# Rattus norvegicus Gtse1 – G-2 and S-phase-expressed 1

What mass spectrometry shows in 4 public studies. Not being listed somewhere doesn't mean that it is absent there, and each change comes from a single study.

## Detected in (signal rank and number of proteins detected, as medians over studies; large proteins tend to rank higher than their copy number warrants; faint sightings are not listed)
• spermatocytes | rank 910 of 4300 (1 study)
• heart primordium | rank 2300 of 7200 (1 study)
• primitive heart tube | rank 2900 of 7100 (1 study)
• Sertoli cells | rank 3000 of 4400 (1 study)

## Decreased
• thapsigargin 200 nM (4 h) vs untreated [rat INS-1E insulinoma cells]: 1.9× (n=2)
• thapsigargin 200 nM (16 h) vs untreated [rat INS-1E insulinoma cells]: 1.9× (n=2)
• thapsigargin 200 nM (24 h) vs untreated [rat INS-1E insulinoma cells]: 2× (n=2)
• palmitate 0.4 mM (24 h) vs untreated [rat INS-1E insulinoma cells]: 1.8× (n=2)

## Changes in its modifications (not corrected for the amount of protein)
• S468 phosphorylation (D3ZPA8): myocardial hypertrophy and fibrosis model vs control [rat cardiac cells in an in vitro model of myocardial hypertrophy and fibrosis]: 1.6× lower (n=3)